# TG 18:2_44:7

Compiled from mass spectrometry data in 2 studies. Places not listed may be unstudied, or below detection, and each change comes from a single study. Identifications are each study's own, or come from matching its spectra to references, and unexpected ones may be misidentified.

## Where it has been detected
  liver (Mus musculus) | 1 study
  liver tumor (Mus musculus) | 1 study

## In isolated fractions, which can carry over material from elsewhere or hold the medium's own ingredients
  SH-SY5Y cells, endolysosomes (Homo sapiens) | 1 study

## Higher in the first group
  high fat diet vs control diet, both PBS injected, in liver of adult male C57BL/6N mice: 2.8x (n=4)
  tumor vs adjacent liver, high fat diet with diethylnitrosamine, in hepatocellular carcinoma tumor tissue of adult male C57BL/6N mice vs liver of adult male C57BL/6N mice: 3.4x (n=4)